## FI11703p (vtd), Drosophila melanogaster [O96689]

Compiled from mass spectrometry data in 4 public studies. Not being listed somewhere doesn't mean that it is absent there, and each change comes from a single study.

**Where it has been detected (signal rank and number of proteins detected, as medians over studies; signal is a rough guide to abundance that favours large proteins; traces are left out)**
S2R+ cells: rank 2900 of 4200 (1 study)
prepupa: rank 3800 of 6900 (1 study)

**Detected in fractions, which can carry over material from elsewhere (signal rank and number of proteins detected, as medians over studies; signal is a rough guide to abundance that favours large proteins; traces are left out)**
embryo, nucleus: rank 900 of 3600 (1 study)
Kc167 cells, nucleus: rank 900 of 3600 (1 study)